NAP1L1, Nucleosome assembly protein 1 like 1, Macaca fascicularis [A0A2K5TUX2]

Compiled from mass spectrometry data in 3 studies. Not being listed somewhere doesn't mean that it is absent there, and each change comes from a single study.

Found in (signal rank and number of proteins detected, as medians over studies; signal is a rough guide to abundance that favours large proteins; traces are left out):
spinal cord	no. 1200 of 5200 (1 study)
cerebral cortex	no. 1800 of 5300 (1 study)
liver	no. 2500 of 4300 (1 study)

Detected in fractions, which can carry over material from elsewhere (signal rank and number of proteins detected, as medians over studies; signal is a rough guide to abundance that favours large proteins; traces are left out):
cerebral cortex, synaptosomes	no. 2100 of 7900 (1 study)